Sema6d (Semaphorin-6D), Mus musculus

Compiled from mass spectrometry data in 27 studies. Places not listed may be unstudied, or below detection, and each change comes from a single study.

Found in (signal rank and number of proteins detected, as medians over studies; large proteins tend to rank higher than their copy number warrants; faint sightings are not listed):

- cerebrospinal fluid [#430 of 1100 (7 studies, 230 to 470)]
- blood serum [#360 of 520 (1 study)]
- blood plasma [#1300 of 2400 (1 study)]
- IMG microglial cells [#2300 of 8100 (1 study)]
- dentate gyrus [#1900 of 4700 (1 study)]
- quadriceps muscle [#2100 of 4000 (1 study)]
- sciatic nerve [#3400 of 7100 (2 studies, 2300 to 4600)]
- blood myeloid cells [#3200 of 6000 (1 study)]
- hippocampus [#4000 of 6800 (1 study)]
- cortex [#4400 of 6700 (1 study)]
- MutuDC cells [#4400 of 6400 (1 study)]
- striatum [#5500 of 8800 (1 study)]
- thalamus [#5700 of 8800 (1 study)]
- primary neurons [#5800 of 9200 (1 study)]
- brain [#6000 of 9700 (2 studies, 5700 to 6400)]

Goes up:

- bafilomycin A1 vs mock — MutuDC dendritic cell line from mouse — 6.2x (n=3)

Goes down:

- oxaliplatin (50 uM, 48 h) vs vehicle — cultured dorsal root ganglion explants of adult wild-type mice — 1.7x (n=4)
- CpG vs mock — MutuDC dendritic cell line from mouse — quantified only in mock (n=3)

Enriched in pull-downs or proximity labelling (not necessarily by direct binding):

- astrocyte TurboID pull-down vs tdTomato control pull-down, both LPS-injected — streptavidin pull-downs of biotinylated proteins from cortex of adult mice with astrocyte-specific AAV expression — quantified only in TurboID LPS (n=3)
- Anxa1-Cre APEX2 pull-down vs Cre-negative control, Lrrk2 G2019S vehicle — streptavidin pull-downs of APEX2-biotinylated proteins from the striatum of adult mice with Anxa1-Cre-targeted dopamine axons — quantified only in G2019S vehicle (n=3)

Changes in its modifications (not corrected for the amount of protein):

- T752 phosphorylation (Q76KF0): long-acting glucagon analogue vs vehicle, chow diet — liver of mice — 13x lower (n=4)
- Y1031 phosphotyrosine (Q76KF0): Fgfr2 lacking exon 18 vs full-length Fgfr2 — mouse NMuMG mammary epithelial cells stably expressing the indicated construct — 3x higher (n=3)
- Y728 phosphotyrosine (Q76KF0): Fgfr2 lacking exon 18 vs full-length Fgfr2 — mouse NMuMG mammary epithelial cells stably expressing the indicated construct — 3x higher (n=3)
- Y738 phosphotyrosine (Q76KF0): Fgfr2 lacking exon 18 vs full-length Fgfr2 — mouse NMuMG mammary epithelial cells stably expressing the indicated construct — 2.4x higher (n=3)